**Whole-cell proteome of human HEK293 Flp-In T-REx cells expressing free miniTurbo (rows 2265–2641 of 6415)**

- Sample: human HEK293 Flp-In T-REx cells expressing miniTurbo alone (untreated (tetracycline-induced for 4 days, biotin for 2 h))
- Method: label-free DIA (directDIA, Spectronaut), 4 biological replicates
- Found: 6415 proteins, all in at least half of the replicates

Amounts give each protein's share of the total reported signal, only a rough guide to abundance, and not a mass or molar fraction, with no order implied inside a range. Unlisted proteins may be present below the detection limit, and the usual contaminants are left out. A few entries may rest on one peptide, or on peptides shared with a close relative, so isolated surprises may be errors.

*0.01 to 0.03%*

| gene name | accession |
| --- | --- |
| ABCB7 | O75027 |
| ACAA1 | P09110 |
| ACADSB | P45954 |
| ACADVL | P49748 |
| ADO | Q96SZ5 |
| AGL | P35573 |
| AK3 | Q9UIJ7 |
| AKAP8L | Q9ULX6 |
| ALDH4A1 | P30038 |
| ALKBH5 | Q6P6C2 |
| AMZ2 | Q86W34 |
| ANAPC16 | Q96DE5 |
| ANXA4 | P09525 |
| APIP | Q96GX9 |
| APOBEC3C | Q9NRW3 |
| APPL1 | Q9UKG1 |
| ARHGAP17 | Q68EM7 |
| ARK2N | Q96B23 |
| ARL6IP6 | Q8N6S5 |
| ARMC1 | Q9NVT9 |
| ARPIN | Q7Z6K5 |
| ASH2L | Q9UBL3 |
| ASPH | Q12797 |
| ATP13A1 | Q9HD20 |
| ATP6V1C1 | P21283 |
| ATP6V1D | Q9Y5K8 |
| ATP6V1H | Q9UI12 |
| B3GAT3 | O94766 |
| BABAM2 | Q9NXR7 |
| BACC1 | Q8IXM2 |
| BAIAP2L1 | Q9UHR4 |
| BAK1 | Q16611 |
| BCKDHB | P21953 |
| CADM1 | Q9BY67 |
| CAMK2D | Q13557 |
| CASP3 | P42574 |
| CAT | P04040 |
| CBX1 | P83916 |
| CCDC22 | O60826 |
| CCNK | O75909 |
| CCS | O14618 |
| CDC23 | Q9UJX2 |
| CENPH | Q9H3R5 |
| CEP170 | Q5SW79 |
| CHAC2 | Q8WUX2 |
| CHCHD3 | Q9NX63 |
| CHD4 | Q14839 |
| CHD6 | Q8TD26 |
| CLPTM1 | O96005 |
| CNOT1 | A5YKK6 |
| COMMD2 | Q86X83 |
| COMMD3 | Q9UBI1 |
| COMMD4 | Q9H0A8 |
| COMTD1 | Q86VU5 |
| COPRS | Q9NQ92 |
| COPS7A | Q9UBW8 |
| COPS8 | Q99627 |
| COQ8B | Q96D53 |
| COX15 | Q7KZN9 |
| CPOX | P36551 |
| CPSF3 | Q9UKF6 |
| CRLF3 | Q8IUI8 |
| CSRP2 | Q16527 |
| CTU2 | Q2VPK5 |
| CUEDC2 | Q9H467 |
| CUL3 | Q13618 |
| CXorf38 | Q8TB03 |
| CYTH3/CYTH1/CYTH2 | O43739 |
| DCPS | Q96C86 |
| DCTD | P32321 |
| DCTN5 | Q9BTE1 |
| DDX20 | Q9UHI6 |
| DES | P17661 |
| DKC1 | O60832 |
| DNAJC10 | Q8IXB1 |
| DNPEP | Q9ULA0 |
| DPH2 | Q9BQC3 |
| DPP9 | Q86TI2 |
| DR1 | Q01658 |
| DSG2 | Q14126 |
| DYM | Q7RTS9 |
| ECPAS | Q5VYK3 |
| EEA1 | Q15075 |
| EEF1AKMT1 | Q8WVE0 |
| EFHD2 | Q96C19 |
| EGLN1 | Q9GZT9 |
| EHD4 | Q9H223 |
| EIF2A | Q9BY44 |
| EIF2D | P41214 |
| EIF4B | P23588 |
| ELOVL1 | Q9BW60 |
| ELP1 | O95163 |
| EMC2 | Q15006 |
| EML4 | Q9HC35 |
| EPCAM | P16422 |
| EPN1 | Q9Y6I3 |
| EPPK1 | P58107 |
| ETFDH | Q16134 |
| EXOC7 | Q9UPT5 |
| EXOSC8 | Q96B26 |
| FANCI | Q9NVI1 |
| FAR1 | Q8WVX9 |
| FBXO7 | Q9Y3I1 |
| FKBP9 | O95302 |
| FLAD1 | Q8NFF5 |
| FLYWCH2 | Q96CP2 |
| FOXK1 | P85037 |
| FTO | Q9C0B1 |
| FTSJ3 | Q8IY81 |
| FUNDC2 | Q9BWH2 |
| G3BP2 | Q9UN86 |
| GAA | P10253 |
| GCDH | Q92947 |
| GEMIN4 | P57678 |
| GEMIN8 | Q9NWZ8 |
| GFM1 | Q96RP9 |
| GFUS | Q13630 |
| GGCX | P38435 |
| GIGYF2 | Q6Y7W6 |
| GLRX | P35754 |
| GLRX5 | Q86SX6 |
| GMNN | O75496 |
| GNA11 | P29992 |
| GNAI1 | P63096 |
| GNE | Q9Y223 |
| GNL2 | Q13823 |
| GOLPH3L | Q9H4A5 |
| GORASP2 | Q9H8Y8 |
| GPX4 | P36969 |
| GTF2A2 | P52657 |
| GTF2F1 | P35269 |
| GTPBP1 | O00178 |
| GYS1 | P13807 |
| HACL1 | Q9UJ83 |
| HAGH | Q16775 |
| HBS1L | Q9Y450 |
| HDGFL2 | Q7Z4V5 |
| HEATR3 | Q7Z4Q2 |
| HINT3 | Q9NQE9 |
| HMBS | P08397 |
| HMOX1 | P09601 |
| HNRNPA3 | P51991 |
| IBA57 | Q5T440 |
| IGBP1 | P78318 |
| IKBKG | Q9Y6K9 |
| ISCA2 | Q86U28 |
| JAM3 | Q9BX67 |
| KDELR1 | P24390 |
| KDSR | Q06136 |
| KIAA2013 | Q8IYS2 |
| KIN | O60870 |
| KPNA4 | O00629 |
| KYAT3 | Q6YP21 |
| LAMC1 | P11047 |
| LANCL1 | O43813 |
| LEMD3 | Q9Y2U8 |
| LGALS3 | P17931 |
| LHPP | Q9H008 |
| LIG1 | P18858 |
| LIMA1 | Q9UHB6 |
| LMF2 | Q9BU23 |
| LRBA | P50851 |
| LRPAP1 | P30533 |
| LYAR | Q9NX58 |
| LZIC | Q8WZA0 |
| MAEA | Q7L5Y9 |
| MAGT1 | Q9H0U3 |
| MAP2K3 | P46734 |
| MAP2K6 | P52564 |
| MAPK9 | P45984 |
| MAVS | Q7Z434 |
| MBOAT7 | Q96N66 |
| MED19 | A0JLT2 |
| MED22 | Q15528 |
| MFAP1 | P55081 |
| MGAT2 | Q10469 |
| MICOS10 | Q5TGZ0 |
| MMGT1 | Q8N4V1 |
| MMUT | P22033 |
| MOV10 | Q9HCE1 |
| MOXD1 | Q6UVY6 |
| MPHOSPH6 | Q99547 |
| MRPL14 | Q6P1L8 |
| MRPL40 | Q9NQ50 |
| MRPL46 | Q9H2W6 |
| MRPS10 | P82664 |
| MRPS11 | P82912 |
| MRPS15 | P82914 |
| MRPS26 | Q9BYN8 |
| MRPS30 | Q9NP92 |
| MRPS35 | P82673 |
| MSH3 | P20585 |
| MSMO1 | Q15800 |
| MT-ATP8 | P03928 |
| MTA1 | Q13330 |
| MTA3 | Q9BTC8 |
| MTFR1L | Q9H019 |
| MTIF2 | P46199 |
| MTX1 | Q13505 |
| MTX2 | O75431 |
| MVB12A | Q96EY5 |
| NAA20 | P61599 |
| NAT14 | Q8WUY8 |
| NCBP2AS2 | Q69YL0 |
| NCDN | Q9UBB6 |
| NCKAP1 | Q9Y2A7 |
| NDUFB1 | O75438 |
| NELFB | Q8WX92 |
| NELFCD | Q8IXH7 |
| NIPSNAP2 | O75323 |
| NKIRAS2 | Q9NYR9 |
| NOC2L | Q9Y3T9 |
| NOP56 | O00567 |
| NOSIP | Q9Y314 |
| NPTN | Q9Y639 |
| NSMCE1 | Q8WV22 |
| NUCB2 | P80303 |
| NUDCD1 | Q96RS6 |
| NUDT2 | P50583 |
| NUMA1 | Q14980 |
| NUP107 | P57740 |
| NUP160 | Q12769 |
| NUP214 | P35658 |
| NUP54 | Q7Z3B4 |
| OCRL | Q01968 |
| OGT | O15294 |
| OPA1 | O60313 |
| ORC5 | O43913 |
| OSBP | P22059 |
| OSGEP | Q9NPF4 |
| OSGEPL1 | Q9H4B0 |
| OTULINL | Q9NUU6 |
| P4HA1 | P13674 |
| PAF1 | Q8N7H5 |
| PATL1 | Q86TB9 |
| PDS5A | Q29RF7 |
| PDZD11 | Q5EBL8 |
| PES1 | O00541 |
| PHF23 | Q9BUL5 |
| PITPNA | Q00169 |
| PLRG1 | O43660 |
| PNISR | Q8TF01 |
| PODXL | O00592 |
| POGLUT3 | Q7Z4H8 |
| POLE4 | Q9NR33 |
| POLR2M | Q6EEV4 |
| PPCS | Q9HAB8 |
| PPIL3 | Q9H2H8 |
| PPP1R12A | O14974 |
| PPP2CB | P62714 |
| PPP2R1B | P30154 |
| PPP2R2D | Q66LE6 |
| PPP2R5E | Q16537 |
| PPP6R3 | Q5H9R7 |
| PRCC | Q92733 |
| PRIM1 | P49642 |
| PRKRA | O75569 |
| PRMT3 | O60678 |
| PRPF3 | O43395 |
| PRPF38A | Q8NAV1 |
| PSMD10 | O75832 |
| PTDSS2 | Q9BVG9 |
| PTER | Q96BW5 |
| PTGR3 | Q8N4Q0 |
| PUM1 | Q14671 |
| PURB | Q96QR8 |
| PYCR3 | Q53H96 |
| PYGB | P11216 |
| RAB23 | Q9ULC3 |
| RABGGTA | Q92696 |
| RABL3 | Q5HYI8 |
| RALB | P11234 |
| RAMAC | Q9BTL3 |
| RANBP2 | P49792 |
| RANBP3 | Q9H6Z4 |
| RBM15 | Q96T37 |
| RBM15B | Q8NDT2 |
| RBPMS | Q93062 |
| RFC1 | P35251 |
| RFT1 | Q96AA3 |
| RHOA | P61586 |
| RHOC | P08134 |
| RIC8A | Q9NPQ8 |
| RIC8B | Q9NVN3 |
| RIMOC1 | A6NDU8 |
| RIOX2 | Q8IUF8 |
| RMDN1 | Q96DB5 |
| RMDN3 | Q96TC7 |
| RNASEH2B | Q5TBB1 |
| RPIA | P49247 |
| RPP25L | Q8N5L8 |
| RPS6KA3 | P51812 |
| RRP12 | Q5JTH9 |
| RWDD1 | Q9H446 |
| SAMD4B | Q5PRF9 |
| SBDS | Q9Y3A5 |
| SCML2 | Q9UQR0 |
| SDHAF4 | Q5VUM1 |
| SEC16A | O15027 |
| SEC22A | Q96IW7 |
| SELENBP1 | Q13228 |
| SELENOF | O60613 |
| SEMG2 | Q02383 |
| SETD3 | Q86TU7 |
| SH3BGRL2 | Q9UJC5 |
| SIPA1 | Q96FS4 |
| SLC25A15 | Q9Y619 |
| SLC35A2 | P78381 |
| SLC35B1 | P78383 |
| SLC39A14 | Q15043 |
| SLFN11 | Q7Z7L1 |
| SMAD5 | Q99717 |
| SMAP1 | Q8IYB5 |
| SMARCA4 | P51532 |
| SMARCB1 | Q12824 |
| SMARCC2 | Q8TAQ2 |
| SMS | P52788 |
| SNF8 | Q96H20 |
| SPAG7 | O75391 |
| SPR | P35270 |
| SRPRA | P08240 |
| STAT1 | P42224 |
| STK39 | Q9UEW8 |
| STX8 | Q9UNK0 |
| SUPT6H | Q7KZ85 |
| SUPV3L1 | Q8IYB8 |
| TARDBP | Q13148 |
| TELO2 | Q9Y4R8 |
| TES | Q9UGI8 |
| TFB1M | Q8WVM0 |
| THOC3 | Q96J01 |
| TLE1 | Q04724 |
| TM9SF2 | Q99805 |
| TM9SF4 | Q92544 |
| TMA16 | Q96EY4 |
| TMED7 | Q9Y3B3 |
| TMEM164 | Q5U3C3 |
| TMEM205 | Q6UW68 |
| TMEM259 | Q4ZIN3 |
| TMEM41B | Q5BJD5 |
| TMTC3 | Q6ZXV5 |
| TNFAIP8 | O95379 |
| TNPO3 | Q9Y5L0 |
| TRA2A | Q13595 |
| TRAPPC1 | Q9Y5R8 |
| TRIM25 | Q14258 |
| TRIP6 | Q15654 |
| TRIR | Q9BQ61 |
| TXNL4A | P83876 |
| UBA6 | A0AVT1 |
| UBAC2 | Q8NBM4 |
| UBAP2 | Q5T6F2 |
| UBE2B | P63146 |
| UBE3C | Q15386 |
| UBTF | P17480 |
| UCHL3 | P15374 |
| UGGT1 | Q9NYU2 |
| UGP2 | Q16851 |
| UHRF1 | Q96T88 |
| UNG | P13051 |
| UQCRQ | O14949 |
| USP13 | Q92995 |
| USP7 | Q93009 |
| UXT | Q9UBK9 |
| VAMP8 | Q9BV40 |
| VPS36 | Q86VN1 |
| VPS4B | O75351 |
| WASF2 | Q9Y6W5 |
| WDR12 | Q9GZL7 |
| WDR41 | Q9HAD4 |
| WDR82 | Q6UXN9 |
| WLS | Q5T9L3 |
| YBX1 | P67809 |
| YIF1B | Q5BJH7 |
| YTHDC2 | Q9H6S0 |
| ZCCHC3 | Q9NUD5 |
| ZFR | Q96KR1 |